## VRK1 (VRK serine/threonine kinase 1), Chlorocebus sabaeus

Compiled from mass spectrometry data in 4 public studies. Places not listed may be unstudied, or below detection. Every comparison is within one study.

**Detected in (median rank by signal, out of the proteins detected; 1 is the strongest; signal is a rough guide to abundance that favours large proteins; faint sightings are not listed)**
  COS-7 cells | #440 of 7900 (1 study)
  Vero E6 cells | #1800 of 6100 (1 study)
  Vero E6 cells (Chlorocebus sabaeus with Severe acute respiratory syndrome coronavirus 2) | #1800 of 4400 (3 studies, 700 to 2100)